Title: KPHMT2, 3-methyl-2-oxobutanoate hydroxymethyltransferase 2, mitochondrial in Arabidopsis thaliana

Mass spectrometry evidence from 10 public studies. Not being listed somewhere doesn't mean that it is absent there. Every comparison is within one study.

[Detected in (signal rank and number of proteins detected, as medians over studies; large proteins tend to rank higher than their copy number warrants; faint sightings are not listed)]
- seedling [rank 2600 of 5800 (3 studies, 2400 to 3500)]
- cell suspension culture [rank 2600 of 4800 (1 study)]
- whole plant [rank 4500 of 8500 (2 studies, 4400 to 4600)]
- seed [rank 4900 of 7800 (1 study)]

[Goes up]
- seeds of Arabidopsis thaliana accession Cvi-0; imbibed (48 h) vs after-ripened seeds, monosomal fraction: 2-fold (n=3)
- seeds of Arabidopsis thaliana accession Cvi-0 vs seeds of Arabidopsis thaliana accession Col-0; Cvi-0 vs Col-0, imbibed seeds, monosomal fraction: 3.1-fold (n=3)
- 8-day-old dark-grown seedlings of Arabidopsis thaliana; lon1-1 mutant vs wild type Col-0: 2-fold (n=3)
- Arabidopsis thaliana plants; carbon starvation vs control with carbon, in atg7 knockout: 2.2-fold (n=4)
- Arabidopsis thaliana plants; carbon starvation vs control with carbon, in atg8 nine-gene mutant: 2.1-fold (n=4)

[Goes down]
- Arabidopsis thaliana plants; nitrogen starvation vs control with nitrogen, in atg8 nine-gene mutant: 1.6-fold (n=4)

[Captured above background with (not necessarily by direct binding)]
- mitochondria from flower buds of Arabidopsis thaliana expressing the IMTACT construct; IMTACT affinity-purified vs crude mitochondrial fraction, flower buds: 1.6-fold (n=4)
- streptavidin pull-downs of mitochondria from Arabidopsis thaliana root cell cultures; MTF BirA mitochondrial pull-down vs wild-type control pull-down: 3.5-fold (n=3)
- mRACE affinity purifications from Arabidopsis thaliana root cultures; mRACE pull-down of MTF-labelled mitochondria vs wild-type negative control, root cultures: 4.7-fold (n=3)